## ARPC5 Actin-related protein 2/3 complex subunit 5, Canis lupus [E2RD65]

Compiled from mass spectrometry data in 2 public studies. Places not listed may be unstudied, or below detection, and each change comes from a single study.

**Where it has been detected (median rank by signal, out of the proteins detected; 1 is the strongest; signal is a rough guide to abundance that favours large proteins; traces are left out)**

• endothelial colony-forming cells; #140 of 7200 (1 study)

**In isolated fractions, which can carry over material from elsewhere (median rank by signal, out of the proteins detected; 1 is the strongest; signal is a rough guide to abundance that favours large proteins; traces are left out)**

• ileum, mucus; #320 of 3100 (1 study)
• duodenum, mucus; #350 of 3300 (1 study)
• distal colon, mucus; #380 of 3600 (1 study)
• proximal colon, mucus; #370 of 3200 (1 study)
• jejunum, mucus; #390 of 3500 (1 study)
• cecum, mucus; #450 of 2700 (1 study)